# Xenopus laevis wdr76, WD repeat-containing protein 76

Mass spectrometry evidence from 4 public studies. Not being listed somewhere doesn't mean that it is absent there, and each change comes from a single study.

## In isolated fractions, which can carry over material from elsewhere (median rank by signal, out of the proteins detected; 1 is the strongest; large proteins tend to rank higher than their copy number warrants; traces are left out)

* egg extract, chromatin: no. 150 of 1100 (2 studies, 130 to 180)

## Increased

* Xenopus laevis A6-MCI kidney epithelial cells (inducible Multicilin); dexamethasone (16 h) vs not induced: quantified only in 16 h (n=3)
* Xenopus laevis A6-MCI kidney epithelial cells (inducible Multicilin); dexamethasone (24 h) vs not induced: quantified only in 24 h (n=3)
* sperm chromatin re-isolated from Xenopus laevis egg extract; UV-C irradiated DNA vs untreated DNA: 1.6x (n=4)
* chromatin-bound proteins from sperm chromatin incubated in Xenopus laevis egg extract; UV-C (2000 J/m2) treated vs untreated sperm chromatin, both in mock-depleted extract: 3.8x (n=4)

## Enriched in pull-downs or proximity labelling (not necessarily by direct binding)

* DNA-bead pull-downs from Xenopus laevis egg extract; DNA beads vs control: quantified only in DNA (n=4)